abfD, Gamma-aminobutyrate metabolism dehydratase/isomerase [includes: 4-hydroxybutyryl-coa dehydratase vinylacetyl-coa-delta-isomerase] in Clostridioides difficile [Q185L4]

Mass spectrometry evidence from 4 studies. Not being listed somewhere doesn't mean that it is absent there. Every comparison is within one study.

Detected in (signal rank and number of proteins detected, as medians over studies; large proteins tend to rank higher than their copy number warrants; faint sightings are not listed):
- cultured cells (Clostridioides difficile with Agathobacter rectalis) — no. 84 of 1700 (1 study)
- cultured cells — no. 210 of 1700 (2 studies, 68 to 360)

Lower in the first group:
- Clostridioides difficile ATCC 9689 cells grown in RCM medium in a transwell bottom chamber; co-culture with Bifidobacterium longum (separated by transwell membrane, 10 h) vs monoculture: 1.5× (n=4)
- spores of Clostridioides difficile 630 vs vegetative cells of Clostridioides difficile 630 grown in culture; spores vs vegetative cells: 19× (n=3)